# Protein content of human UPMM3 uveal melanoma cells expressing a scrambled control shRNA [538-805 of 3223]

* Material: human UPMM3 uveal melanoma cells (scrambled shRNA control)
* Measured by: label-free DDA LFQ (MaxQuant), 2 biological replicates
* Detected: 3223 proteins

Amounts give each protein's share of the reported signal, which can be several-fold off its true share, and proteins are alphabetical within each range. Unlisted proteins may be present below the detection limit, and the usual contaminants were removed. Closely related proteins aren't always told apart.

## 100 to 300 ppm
AARS2; ABCE1; ACACA; ACADS; ACOT2; ACSL3; ACTB; ADAR; ADH5; AHCYL1; AHSA1; AIMP1.
ALDH6A1; ANKS1A; ANP32A; AP3B1; AP3D1; API5; APMAP; ARF1; ARFGEF1; ARHGAP1; ARHGEF2; ARMC9.
ARPC4; ASAH1; ASPH; ATAD3A; BCAP31; BLVRB; CAB39L; CAPN1; CAPRIN1; CARS1; CAST; CCAR2.
CDC42; CKAP5; CKMT2; CNN3; COMT; CORO1B; CORO7; CPNE1; CPOX; CPT2; CSDE1; CTPS1.
CTSZ; CUL1; CUL3; CYRIB; DCTN2; DDX21; DDX3X; DDX46; DDX5; DDX6; DIP2B; DPYSL2.
DYNC1I2; EEA1; EEF1B2; EIF2S1; EIF3D; EIF3I; EIF4A2; EIF4B; EIF5A/EIF5AL1/EIF5A2; ELAVL1; ENTPD1; EPS15.
ERO1A; ETF1; FAM120A; FARSA; FBL; FDPS; FERMT3; FKBP10; FKBP3; FTH1; FUBP3; FUS.
G3BP1; G3BP2; GALNT2; GATD3; GBE1; GDI1; GFM1; GLG1; GLS; GMPR; GNPDA1; GOLGA4.
GOLGB1; GPR143; GPX1; GSR; GYS1; H3-7; H3C1/H3-4; HARS1; HDGF; HEXA; HEXB; HMGB2.
HNRNPAB; HNRNPDL; HNRNPUL2; HP1BP3; HSD17B12; IDE; IDH2; IGF2BP2; IMPA1; IPO9; KARS1; KCNAB2.
KIF21A; KLC1; LAMC1; LAMP1; LARP1; LGALS3BP; LMAN2; LRRC47; MAL2; MAPK1; MAPRE1; MCM2.
MCM5; MCM6; METTL9; MRC2; MYL6; MYO9B; NACA; NAGLU; NAMPT; NAP1L4; NAPRT; NARS2.
NASP; NAT10; NCLN; NDUFS1; NEDD4L; NEK9; NQO1; NSFL1C; NSUN2; NUCB1; NUDC; NUMA1.
NUP155; NUP210; OPLAH; OTUB1; PACSIN2; PCNA; PDHB; PDS5B; PGLS; PGM2; PIP4K2A; PLCG1.
PLXNC1; PMEL; PON2; PPM1G; PPP5C; PRDX4; PRKCA; PRMT5; PROS1; PSMA3; PSMA5; PSMA6.
PSMA7; PSMD12; PSMD6; PSMD7; PSME1; PSME2; PSPC1; PTK2; PTPN11; PTPRJ; PUF60; PYCR1.
RAB11B/RAB11A; RAB1A; RANBP2; RBBP4; RCC1; RCN1; RECQL; RNF213; RO60; RPL10; RPL14; RPL15.
RPL22; RPL30; RPL6; RPL8; RPS15A; RPS17; RPS6; RPS9; RSL1D1; SACM1L; SAMHD1; SART3.
SCAMP3; SEC23B; SEC24C; SERBP1; SF3A1; SFXN1; SKIC3; SLC16A1; SLC25A1; SLC27A1; SLC7A5; SMC1A.
SMC3; SNX2; SORBS1; SQSTM1; SRP68; SRP72; SRRT; SRSF3; SRSF6; STMN1; STOML2; STRAP.
STX7; SUCLG1; TAGLN2; TAOK3; TARDBP; TBCA; TBCD; TBL2; TCERG1; TIMM44; TIMM50; TM9SF2.
TMED10; TOP1; TPM4; TPP1; TPP2; TUBA1A; TUBA1C; TXNRD2; UBA6; UBAP2L; UBE2N; USP9X.
VWA8; WDFY1; XPNPEP1; XPO7.